## SLX5 E3 ubiquitin-protein ligase complex SLX5-SLX8 subunit SLX5 in Saccharomyces cerevisiae [P32828]

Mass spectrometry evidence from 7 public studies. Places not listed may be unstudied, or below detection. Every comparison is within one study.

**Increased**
  Saccharomyces cerevisiae chemostat cultures at dilution rate 0.2 per hour; nitrogen limitation (C/N 30) vs carbon limitation: 1.3× (n=2)
  Saccharomyces cerevisiae chemostat cultures at dilution rate 0.2 per hour; nitrogen limitation (C/N 50) vs carbon limitation: 1.4× (n=2)
  Saccharomyces cerevisiae cells; 30 min recovery vs YPE growth, wild type: 2.4× (n=3)
  Saccharomyces cerevisiae cells; 2 h recovery vs YPE growth, wild type: 2.6× (n=3)
  exponentially growing Saccharomyces cerevisiae W303 cells in YEPD medium at 25 °C; ubc4 deletion vs wild type: 1.5× (n=3)

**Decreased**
  chromatin fraction of alpha-factor G1-arrested Saccharomyces cerevisiae cells; Zeocin vs untreated, in wild-type cells: 1.6× (n=3)
  Saccharomyces cerevisiae BY4741 cells; 2 h glycerol at 37°C vs glucose, wild type: 1.7× (n=4)

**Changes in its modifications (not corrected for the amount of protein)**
  S268 phosphorylation (P32828): Saccharomyces cerevisiae wild-type cells grown in synthetic dextrose complete medium; nitrogen starvation vs exponential growth, wild type: 1.5× lower (n=6)
  S29 phosphorylation (P32828): Saccharomyces cerevisiae BY4741 cells; starvation vs exponential growth: 2.6× lower (n=2)